**Cer 18:1;O2/16:2**

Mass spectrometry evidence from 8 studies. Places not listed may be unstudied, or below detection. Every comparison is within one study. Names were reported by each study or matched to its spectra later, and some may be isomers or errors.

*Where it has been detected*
* liver (Mus musculus) | 2 studies
* head (Drosophila melanogaster) | 1 study
* blood plasma (Homo sapiens) | 1 study
* cerebrospinal fluid (Homo sapiens) | 1 study
* T3M4 cells (Homo sapiens) | 1 study
* liver tumor (Mus musculus) | 1 study
* feces (microbial community with Homo sapiens) | 1 study

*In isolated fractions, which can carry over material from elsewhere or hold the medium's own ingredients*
* SH-SY5Y cells, endolysosomes (Homo sapiens) | 1 study

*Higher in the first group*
* tumor vs adjacent liver, high fat diet with diethylnitrosamine — hepatocellular carcinoma tumor tissue of adult male C57BL/6N mice vs liver of adult male C57BL/6N mice — 3.3× (n=4)